Pseudomonas aeruginosa PA0746 Probable acyl-CoA dehydrogenase

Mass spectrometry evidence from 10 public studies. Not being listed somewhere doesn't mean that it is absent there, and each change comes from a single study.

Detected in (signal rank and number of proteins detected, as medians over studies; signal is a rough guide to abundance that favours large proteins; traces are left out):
  cultured cells  #780 of 3100 (8 studies, middle half 520 to 1400)
  cultured cells (Pseudomonas aeruginosa with Pseudomonas phage WCHPA-P1)  #990 of 3400 (1 study)
  cultured cells (Pseudomonas aeruginosa with Pseudomonas phage phiKZ)  #1800 of 3000 (2 studies, 1300 to 2200)

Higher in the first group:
  hydrogen peroxide (2 h) vs untreated 2 h control — Pseudomonas aeruginosa clinical isolate LESB58 grown in cation-adjusted Mueller-Hinton broth — 1.8-fold (n=4)

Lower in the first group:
  carbenicillin (4 h) vs untreated 4 h control — Pseudomonas aeruginosa clinical isolate LESB58 grown in cation-adjusted Mueller-Hinton broth — 2.4-fold (n=4)
  oxaborole-resistant mutant 11 vs wild type — Pseudomonas aeruginosa cultured in LB medium to early stationary phase — 1.7-fold (n=4)